**Pseudomonas aeruginosa Transcriptional regulator PcaQ (pcaQ)**

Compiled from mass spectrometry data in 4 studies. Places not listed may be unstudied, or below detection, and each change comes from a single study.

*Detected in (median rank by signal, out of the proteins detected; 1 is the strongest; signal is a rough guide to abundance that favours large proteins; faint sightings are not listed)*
* cultured cells (Pseudomonas aeruginosa with Pseudomonas phage WCHPA-P1) | #2200 of 3400 (1 study)
* cultured cells | #2900 of 4100 (3 studies, 2300 to 2900)

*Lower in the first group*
* nutrient-replete growth vs 48 h nitrogen starvation, in Pseudomonas aeruginosa UCBPP-PA14 cells in MOPS minimal medium: 1.8-fold (n=4)